Rattus norvegicus Pm20d1 (N-fatty-acyl-amino acid synthase/hydrolase PM20D1) [F1M0Q9]

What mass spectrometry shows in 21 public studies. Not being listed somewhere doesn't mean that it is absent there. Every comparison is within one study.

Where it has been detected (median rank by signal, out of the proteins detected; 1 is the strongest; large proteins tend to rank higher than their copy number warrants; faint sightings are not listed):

intestinal fluid	no. 120 of 480 (1 study)
kidney	no. 630 of 6200 (4 studies, 480 to 850)
glomerulus	no. 840 of 6200 (1 study)
kidney tubules	no. 890 of 5900 (1 study)
primary hepatocytes	no. 750 of 2200 (1 study)
liver	no. 1400 of 3600 (8 studies, middle half 1000 to 1600)
atrial cardiomyocytes	no. 2300 of 4400 (1 study)
skeletal muscle	no. 2200 of 3400 (1 study)
primitive heart tube	no. 3400 of 7100 (1 study)
NR8383 cells	no. 3200 of 6000 (1 study)
heart	no. 3500 of 6400 (3 studies, 2900 to 4400)
heart primordium	no. 3800 of 7200 (1 study)
right ventricle	no. 3500 of 5300 (1 study)
left ventricle	no. 3700 of 5400 (1 study)

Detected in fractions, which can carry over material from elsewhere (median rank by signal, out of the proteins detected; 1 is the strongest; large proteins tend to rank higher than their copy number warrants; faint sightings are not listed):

liver, microsomes	no. 570 of 5400 (1 study)

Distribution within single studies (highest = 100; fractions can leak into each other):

kidney 100, skeletal muscle 10, lung 2, testis 1

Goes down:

angiotumoroid (tumor cells plus microvascular fragments) vs microvascular fragment spheroid [angiotumoroids of primary rat breast tumor cells co-cultured with adipose-derived microvascular fragments in low-attachment culture vs spheroids of rat adipose-derived microvascular fragments grown in low-attachment culture]: 2.2× (n=4)

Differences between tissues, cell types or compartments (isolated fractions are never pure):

kidney vs liver [Rattus norvegicus]: 1.8× higher (n=3)
lung vs kidney [Rattus norvegicus]: 58× lower (n=4)
leg muscle vs kidney [Rattus norvegicus]: 9.3× lower (n=4)
testis vs kidney [Rattus norvegicus]: 81× lower (n=4)